# Rattus norvegicus Trappc6a (Trafficking protein particle complex subunit 6A)

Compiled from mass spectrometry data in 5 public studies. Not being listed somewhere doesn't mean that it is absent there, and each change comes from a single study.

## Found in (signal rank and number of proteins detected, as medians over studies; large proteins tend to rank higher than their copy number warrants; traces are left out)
spinal cord — #2200 of 7100 (1 study)
PC12 cells — #2600 of 3900 (1 study)
kidney — #4600 of 7600 (2 studies, 4200 to 4900)
neurointermediate lobe of pituitary — #5100 of 7800 (1 study)